**Protein abundance in second leaves of rice (Nipponbare) across dark, standard light and high light (1 to 240 of 1444)**

The second leaf below the shoot apex was taken from rice plants of the cultivar Nipponbare that were kept in the dark or exposed to standard or high light for up to 12 hours. Total leaf protein was extracted and quantified by label-free data-independent acquisition mass spectrometry. The samples come from a study of protein turnover under different light intensities, and all conditions are pooled here to give an overall picture of the leaf proteome.

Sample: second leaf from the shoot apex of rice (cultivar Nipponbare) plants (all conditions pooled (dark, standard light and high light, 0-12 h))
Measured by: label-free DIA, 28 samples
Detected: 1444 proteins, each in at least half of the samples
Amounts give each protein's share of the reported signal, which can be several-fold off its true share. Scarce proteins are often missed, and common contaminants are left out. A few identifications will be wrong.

atpA (ATP synthase subunit alpha, chloroplastic): 54000 ppm; rbcL (Ribulose bisphosphate carboxylase large chain): 51000 ppm; RCA (Ribulose bisphosphate carboxylase/oxygenase activase, chloroplastic): 46000 ppm; ALDP (Fructose-bisphosphate aldolase, chloroplastic): 46000 ppm; Os07g0544800 (Oxygen-evolving enhancer protein 3, chloroplastic): 38000 ppm; RBCS1 (Ribulose bisphosphate carboxylase small subunit, chloroplastic 2): 31000 ppm; PSAH (Photosystem I reaction center subunit VI, chloroplastic): 24000 ppm; RCABP89 (Chlorophyll a-b binding protein, chloroplastic): 20000 ppm; psaB (Photosystem I P700 chlorophyll a apoprotein A2): 20000 ppm; psbB (Photosystem II CP47 reaction center protein): 18000 ppm; GER5 (Germin-like protein 8-14): 14000 ppm; psbD (Photosystem II D2 protein): 13000 ppm; psbE (Cytochrome b559 subunit alpha): 13000 ppm; BAS1 (2-Cys peroxiredoxin BAS1, chloroplastic): 13000 ppm; REFA1 (Elongation factor 1-alpha): 13000 ppm.
GLN2 (Glutamine synthetase, chloroplastic): 12000 ppm; TRXM (Thioredoxin M5, chloroplastic): 11000 ppm; RPL12-2 (Large ribosomal subunit protein bL12c): 11000 ppm; LFNR2 (Ferredoxin--NADP reductase, leaf isozyme 2, chloroplastic): 10000 ppm; LOC_Os03g17070 (ATP synthase B chain, chloroplast, putative, expressed): 9400 ppm; CATC (Catalase isozyme C): 9300 ppm; petC (Cytochrome b6-f complex iron-sulfur subunit, chloroplastic): 9100 ppm; PSBS1 (Photosystem II 22 kDa protein 1, chloroplastic): 8100 ppm; GLO5 (Glycolate oxidase 5): 7900 ppm; SODCP (Superoxide dismutase [Cu-Zn], chloroplastic): 7700 ppm; GLO1 (Glycolate oxidase 1): 7300 ppm; GDCSH (Glycine cleavage system H protein, mitochondrial): 7100 ppm; LFNR1 (Ferredoxin--NADP reductase, leaf isozyme 1, chloroplastic): 7100 ppm; psbH (Photosystem II reaction center protein H): 6600 ppm; LOC_Os03g36750 (HAD-superfamily hydrolase, subfamily IA, variant 3 containing protein, expressed): 6400 ppm.
Os07g0545300/Os12g0438000 (Probable histone H2A.1): 6100 ppm; H2B1 (Histone H2B.1): 5700 ppm; psbF (Cytochrome b559 subunit beta): 5600 ppm; Os08g0242700 (ACT domain-containing protein DS12, chloroplastic): 5400 ppm; LOC_Os12g14070 (70 kDa heat shock protein): 5200 ppm; GAPC2 (Glyceraldehyde-3-phosphate dehydrogenase 2, cytosolic): 5200 ppm; Os06g0196300 (Peroxiredoxin Q, chloroplastic): 4700 ppm; RUB2/RUB1 (Ubiquitin-NEDD8-like protein RUB2): 4500 ppm; PRXIIE-2 (Peroxiredoxin-2E-2, chloroplastic): 4400 ppm; GLU (Ferredoxin-dependent glutamate synthase, chloroplastic): 4100 ppm; Os07g0570700 (Ribosome-recycling factor, chloroplastic): 3700 ppm; GRC2 (Glutathione reductase, cytosolic): 3700 ppm; CLPC2 (Chaperone protein ClpC2, chloroplastic): 3700 ppm; MSRA4 (Peptide methionine sulfoxide reductase A4, chloroplastic): 3400 ppm; H3 (Histone H3.3): 3300 ppm.
RPE (Ribulose-phosphate 3-epimerase, chloroplastic): 3300 ppm; FTSH2 (ATP-dependent zinc metalloprotease FTSH 2, chloroplastic): 3200 ppm; GAPC1 (Glyceraldehyde-3-phosphate dehydrogenase 1, cytosolic): 3100 ppm; LOC_Os10g35030 (IAP100, putative, expressed): 3100 ppm; Os05g0401100 (UPF0603 protein Os05g0401100, chloroplastic): 3000 ppm; Os10g0478200 (Malate dehydrogenase, cytoplasmic): 2900 ppm; ATP: 2900 ppm; FTSH1 (ATP-dependent zinc metalloprotease FTSH 1, chloroplastic): 2700 ppm; psbL (Photosystem II reaction center protein L): 2700 ppm; LOC_Os10g35010 (Chloroplast inner envelope protein, putative, expressed): 2600 ppm; Os03g0267300 (Fructose-1,6-bisphosphatase, chloroplastic): 2500 ppm; Os01g0233000 (Salt stress root protein RS1): 2500 ppm; LOC_Os03g03020 (Large ribosomal subunit protein uL11c): 2400 ppm; APX4 (Probable L-ascorbate peroxidase 4, peroxisomal): 2300 ppm; TROL (Protein THYLAKOID RHODANESE-LIKE, chloroplastic): 2300 ppm.
PETE (Plastocyanin, chloroplastic): 2300 ppm; TPT (Triose phosphate/phosphate translocator TPT, chloroplastic): 2200 ppm; HEMB (Delta-aminolevulinic acid dehydratase, chloroplastic): 2100 ppm; FBA1 (Fructose-bisphosphate aldolase 1, cytoplasmic): 2100 ppm; CFBP1 (Fructose-1,6-bisphosphatase, cytosolic): 2100 ppm; Os03g0406200 (Elongation factor 1-delta 2): 2000 ppm; CATA (Catalase isozyme A): 2000 ppm; RPS3A (Small ribosomal subunit protein eS1): 2000 ppm; TIC62 (Protein TIC 62, chloroplastic): 1900 ppm; DHAR2 (Probable glutathione S-transferase DHAR2, chloroplastic): 1800 ppm; Os04g0656100 (Plasma membrane ATPase): 1800 ppm; TPI (Triosephosphate isomerase, cytosolic): 1800 ppm; PRXIIC (Peroxiredoxin-2C): 1800 ppm; APX2 (L-ascorbate peroxidase 2, cytosolic): 1800 ppm; LOC_Os11g38260 (Harpin binding protein 1, putative, expressed): 1800 ppm.
LOC_Os03g16860 (70 kDa heat shock protein): 1700 ppm; ACT2 (Actin-2): 1700 ppm; PDX12 (Probable pyridoxal 5'-phosphate synthase subunit PDX1.2): 1700 ppm; LOC_Os03g02780 (Histone H4): 1600 ppm; NDKR (Nucleoside diphosphate kinase 1): 1600 ppm; CDSP32 (Thioredoxin-like protein CDSP32, chloroplastic): 1600 ppm; PETs (Polyprotein of EF-Ts, chloroplastic): 1600 ppm; TCTP (Translationally-controlled tumor protein homolog): 1600 ppm; Os02g0718900 (ADP,ATP carrier protein, mitochondrial): 1600 ppm; TIP2-2 (Probable aquaporin TIP2-2): 1500 ppm; LOC_Os03g20100 (Small ribosomal subunit protein bS1c): 1500 ppm; GSA (Glutamate-1-semialdehyde 2,1-aminomutase, chloroplastic): 1400 ppm; Os01g0913000 (Thioredoxin F, chloroplastic): 1400 ppm; APX8 (Probable L-ascorbate peroxidase 8, chloroplastic): 1400 ppm; LOC_Os03g52690 (CBS domain containing protein, expressed): 1300 ppm.
Os12g0624000 (5-methyltetrahydropteroyltriglutamate--homocysteine methyltransferase 2): 1300 ppm; LOC_Os12g43600 (Glycine-rich RNA-binding protein GRP1A, putative, expressed): 1300 ppm; CAB1R (Chlorophyll a-b binding protein 1, chloroplastic): 1300 ppm; PSB28 (Photosystem II reaction center PSB28 protein, chloroplastic): 1300 ppm; GLYI-11 (Lactoylglutathione lyase): 1300 ppm; Os02g0794700 (Leucine aminopeptidase 2, chloroplastic): 1300 ppm; Os09g0249900 (Ferredoxin-thioredoxin reductase catalytic chain, chloroplastic): 1300 ppm; LOC_Os11g29190 (Small ribosomal subunit protein uS7c): 1200 ppm; petD (Cytochrome b6-f complex subunit 4): 1200 ppm; PPDK1 (Pyruvate, phosphate dikinase 1, chloroplastic): 1200 ppm; LOC_Os03g10060 (Small ribosomal subunit protein uS10c): 1200 ppm; LOC_Os11g47760 (Heat shock cognate 70 kDa protein, putative, expressed): 1200 ppm; RAN2 (GTP-binding nuclear protein Ran-2): 1200 ppm; VDAC1 (Mitochondrial outer membrane protein porin 1): 1100 ppm; THF1 (Protein THYLAKOID FORMATION1, chloroplastic): 1100 ppm.
RACK1A (Small ribosomal subunit protein RACK1z): 1100 ppm; TRXH (Thioredoxin H1): 1100 ppm; VDAC2 (Mitochondrial outer membrane protein porin 2): 1100 ppm; GLN1-1 (Glutamine synthetase cytosolic isozyme 1-1): 1100 ppm; PIP2-2 (Probable aquaporin PIP2-2): 1100 ppm; SODCC1 (Superoxide dismutase [Cu-Zn] 1): 1100 ppm; CLPC1 (Chaperone protein ClpC1, chloroplastic): 1100 ppm; Os01g0552300 (Probable protein phosphatase 2C 5): 1100 ppm; TRX-X (Thioredoxin X, chloroplastic): 1100 ppm; PIP2-7 (Probable aquaporin PIP2-7): 1000 ppm; Os07g0662500 (Elongation factor 1-beta): 1000 ppm; GSTF2 (Probable glutathione S-transferase GSTF2): 1000 ppm; LOC_Os11g02400 (Non-specific lipid-transfer protein): 1000 ppm; ENO1 (Enolase): 990 ppm; PAP2 (Probable plastid-lipid-associated protein 2, chloroplastic): 990 ppm.
RPS16A (Small ribosomal subunit protein uS9): 990 ppm; petA (Cytochrome f): 970 ppm; APX1 (L-ascorbate peroxidase 1, cytosolic): 960 ppm; 60SP0 (Large ribosomal subunit protein uL10): 960 ppm; SODA (Superoxide dismutase [Mn], mitochondrial): 950 ppm; RPS19A (Small ribosomal subunit protein eS19): 950 ppm; EGY2 (Probable zinc metalloprotease EGY2, chloroplastic): 910 ppm; ADK-B (Adenylate kinase 4): 890 ppm; Os03g0337600 (Uroporphyrinogen decarboxylase 2, chloroplastic): 880 ppm; Os02g0146600 (Eukaryotic initiation factor 4A-3): 880 ppm; Os01g0357100 (Ferredoxin--nitrite reductase, chloroplastic): 870 ppm; Os03g0162200/Os03g0743400 (Probable histone H2A variant 1): 860 ppm; CAM2 (Calmodulin-2): 860 ppm; Os05g0573700 (Ketol-acid reductoisomerase, chloroplastic): 860 ppm; VDAC5 (Mitochondrial outer membrane protein porin 5): 850 ppm.
Os12g0192500 (Probable thiamine biosynthetic bifunctional enzyme, chloroplastic): 840 ppm; GF14F (14-3-3-like protein GF14-F): 820 ppm; Os04g0650000 (Oryzain alpha chain): 820 ppm; GF14C (14-3-3-like protein GF14-C): 820 ppm; FRK2 (Fructokinase-2): 810 ppm; PDIL1-1 (Protein disulfide isomerase-like 1-1): 810 ppm; Os06g0486800 (Formate dehydrogenase 1, mitochondrial): 810 ppm; RPS4 (Small ribosomal subunit protein eS4): 800 ppm; RPS10-2 (Small ribosomal subunit protein eS10y): 800 ppm; CHLI (Magnesium-chelatase subunit ChlI, chloroplastic): 800 ppm; HEMC (Porphobilinogen deaminase, chloroplastic): 790 ppm; AGPL1 (Glucose-1-phosphate adenylyltransferase large subunit 1, chloroplastic/amyloplastic): 790 ppm; Os06g0256500 (Glucose-6-phosphate isomerase, cytosolic B): 790 ppm; LIR1 (Light-regulated protein, chloroplastic): 780 ppm; AGPS2 (Glucose-1-phosphate adenylyltransferase small subunit 2, chloroplastic/amyloplastic/cytosolic): 770 ppm.
Os08g0191100 (Putative aconitate hydratase, cytoplasmic): 760 ppm; VIPP1 (Membrane-associated protein VIPP1, chloroplastic): 760 ppm; LOC_Os03g05980 (30S ribosomal protein S4, chloroplastic): 760 ppm; Os02g0621700 (Succinate--CoA ligase [ADP-forming] subunit beta, mitochondrial): 760 ppm; Os09g0277800 (Enoyl-[acyl-carrier-protein] reductase [NADH] 2, chloroplastic): 750 ppm; Os01g0952100 (Germin-like protein 1-4): 750 ppm; CHLP (Geranylgeranyl diphosphate reductase, chloroplastic): 740 ppm; Os07g0614500 (Elongation factor 1-delta 1): 740 ppm; hypothetical (hypothetical): 730 ppm; RAF1 (Rubisco accumulation factor 1, chloroplastic): 730 ppm; LOC_Os03g49720 (Plastid-lipid associated protein PAP, putative, expressed): 720 ppm; LOC_Os03g38000 (30S ribosomal protein S3, chloroplastic): 700 ppm; LOC_Os12g02340 (Non-specific lipid-transfer protein): 700 ppm; CC-1 (Cytochrome c): 690 ppm; GME-1 (GDP-mannose 3,5-epimerase 1): 690 ppm.
Os08g0562700 (Puromycin-sensitive aminopeptidase): 690 ppm; FBA3 (Fructose-bisphosphate aldolase 3, cytoplasmic): 680 ppm; protein: 680 ppm; AIP1/AIP2 (DEAD-box ATP-dependent RNA helicase 56): 670 ppm; THI1 (Thiamine thiazole synthase, chloroplastic): 670 ppm; PSBS2 (Photosystem II 22 kDa protein 2, chloroplastic): 660 ppm; RIC1 (Ras-related protein RIC1): 660 ppm; BIP1 (Heat shock 70 kDa protein BIP1): 660 ppm; LOC_Os03g29770 (EF hand family protein, expressed): 650 ppm; Os02g0194200 (Zinc finger CCCH domain-containing protein 14): 650 ppm; LTP2-A (Non-specific lipid-transfer protein 2A): 650 ppm; PEX11-1 (Peroxisomal membrane protein 11-1): 650 ppm; Os04g0679100 (Clathrin light chain 1): 640 ppm; LOC_Os03g14530 (40S ribosomal protein S20, putative, expressed): 640 ppm; GRXS7 (Monothiol glutaredoxin-S7, chloroplastic): 640 ppm.
CAM3 (Calmodulin-3): 640 ppm; ROMT-17 (Tricin synthase 2): 630 ppm; atpI (ATP synthase subunit a, chloroplastic): 630 ppm; Os10g0415600 (Acylamino-acid-releasing enzyme 1): 620 ppm; ARD2 (Acireductone dioxygenase 2): 620 ppm; RPS26 (Small ribosomal subunit protein eS26): 620 ppm; LOC_Os12g32280 (SWIB/MDM2 domain containing protein, expressed): 610 ppm; SODCC2 (Superoxide dismutase [Cu-Zn] 2): 600 ppm; SPP2 (Sucrose-phosphatase 2): 600 ppm; PIP2-1 (Probable aquaporin PIP2-1): 600 ppm; LTD (Protein LHCP TRANSLOCATION DEFECT): 590 ppm; IPP (Soluble inorganic pyrophosphatase): 590 ppm; GATB (Glutamyl-tRNA(Gln) amidotransferase subunit B, chloroplastic/mitochondrial): 580 ppm; ISPG (4-hydroxy-3-methylbut-2-en-1-yl diphosphate synthase (ferredoxin), chloroplastic): 580 ppm; GAPC3 (Glyceraldehyde-3-phosphate dehydrogenase 3, cytosolic): 570 ppm.
MDAR4 (Monodehydroascorbate reductase 4, cytosolic): 560 ppm; PDX11 (Probable pyridoxal 5'-phosphate synthase subunit PDX1.1): 560 ppm; TBP1 (26S proteasome regulatory subunit 6A homolog): 560 ppm; protein (cell): 560 ppm; RPL5 (Large ribosomal subunit protein uL5c): 560 ppm; Os12g0615400 (2-methyl-6-phytyl-1,4-hydroquinone methyltransferase 2, chloroplastic): 560 ppm; DHAR1 (Probable glutathione S-transferase DHAR1, cytosolic): 560 ppm; LOC_Os03g12020 (50S ribosomal protein L15, chloroplast, putative, expressed): 550 ppm; G6PGH1 (6-phosphogluconate dehydrogenase, decarboxylating 1): 550 ppm; CARB (Carbamoyl phosphate synthase arginine-specific large chain, chloroplastic): 540 ppm; Os06g0701100 (Eukaryotic initiation factor 4A-1): 540 ppm; LOC_Os03g19510 (ATP-dependent Clp protease proteolytic subunit): 540 ppm; COQ5 (2-methoxy-6-polyprenyl-1,4-benzoquinol methylase, mitochondrial): 520 ppm, detected in 22 of 28; Os08g0536000 (Pyruvate dehydrogenase E1 component subunit beta-1, mitochondrial): 520 ppm; ndhM (NAD(P)H-quinone oxidoreductase subunit M, chloroplastic): 520 ppm.
CPX (Oxygen-dependent coproporphyrinogen-III oxidase, chloroplastic): 520 ppm; ndhH (NAD(P)H-quinone oxidoreductase subunit H, chloroplastic): 510 ppm; PAP3 (Probable plastid-lipid-associated protein 3, chloroplastic): 500 ppm; PIP1-2 (Probable aquaporin PIP1-2): 490 ppm; Os02g0774100 (Thioredoxin-like 3-1, chloroplastic): 490 ppm; MSRB3 (Peptide methionine sulfoxide reductase B3, chloroplastic): 480 ppm; Os01g0164600 (Probable protein phosphatase 2C 1): 480 ppm; Os08g0109300 (Probable adenylate kinase 2, chloroplastic): 480 ppm; Os12g0183300 (3'(2'),5'-bisphosphate nucleotidase): 480 ppm; LTP110-A (Non-specific lipid-transfer protein 3): 470 ppm; RPN10 (26S proteasome non-ATPase regulatory subunit 4 homolog): 470 ppm; DXR (1-deoxy-D-xylulose 5-phosphate reductoisomerase, chloroplastic): 470 ppm; CAD8C (Probable cinnamyl alcohol dehydrogenase 8C): 470 ppm; RBP-P (RNA-binding protein P): 470 ppm; TATB (Sec-independent protein translocase protein TATB, chloroplastic): 470 ppm.
CEST (Protein CHLOROPLAST ENHANCING STRESS TOLERANCE, chloroplastic): 470 ppm; SAM1 (S-adenosylmethionine synthase 1): 460 ppm; Os07g0577700 (Succinate--CoA ligase [ADP-forming] subunit alpha, mitochondrial): 460 ppm; RPL7A-1/RPL7A-2 (Large ribosomal subunit protein eL8z): 460 ppm; TOC75 (Protein TOC75, chloroplastic): 460 ppm; GRXS12 (Monothiol glutaredoxin-S12, chloroplastic): 450 ppm; ACT7 (Actin-7): 450 ppm; MDAR3 (Monodehydroascorbate reductase 3, cytosolic): 450 ppm; TUBB7 (Tubulin beta-7 chain): 450 ppm; LOC_Os03g60100 (Large ribosomal subunit protein bL17c): 450 ppm; PORB (Protochlorophyllide reductase B, chloroplastic): 440 ppm; PAO (Pheophorbide a oxygenase, chloroplastic): 440 ppm; HXK6 (Hexokinase-6): 440 ppm; PRXIIF (Peroxiredoxin-2F, mitochondrial): 440 ppm; rps2 (Small ribosomal subunit protein uS2c): 440 ppm.

The most abundant proteins are the core of photosynthesis: chloroplast ATP synthase, both Rubisco subunits and Rubisco activase, Calvin cycle aldolase, oxygen-evolving enhancer protein, and photosystem I and II subunits such as PsaB, CP47 and D2. Photorespiratory enzymes also rank highly, including glycolate oxidase, catalase C, glycine cleavage H protein and chloroplast glutamine synthetase. Chloroplast antioxidant proteins are prominent as well, among them 2-Cys peroxiredoxin, peroxiredoxin Q and Cu-Zn superoxide dismutase. Values are each protein's share of the total measured protein signal, not absolute amounts.